# Vav guanine nucleotide exchange factor 3 (Vav3), Rattus norvegicus

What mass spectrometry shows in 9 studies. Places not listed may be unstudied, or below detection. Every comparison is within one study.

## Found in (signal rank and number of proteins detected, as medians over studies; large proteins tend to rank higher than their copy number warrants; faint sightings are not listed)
INS-1 cells | rank 1300 of 4600 (1 study)
neurointermediate lobe of pituitary | rank 3300 of 7400 (2 studies, 2600 to 4100)
hippocampus | rank 3500 of 8000 (3 studies, 3200 to 3900)
NR8383 cells | rank 3800 of 6000 (1 study)
spinal cord | rank 4700 of 7100 (1 study)
INS-1E cells | rank 6500 of 10000 (1 study)

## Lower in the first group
NHE6 knockout vs wild type — hippocampus of 8.5-month-old male rats — 1.4× (n=7)

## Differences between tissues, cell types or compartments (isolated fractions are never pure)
cytoplasm vs total lysate — Rattus norvegicus INS-1E cells — 2.4× higher (n=3)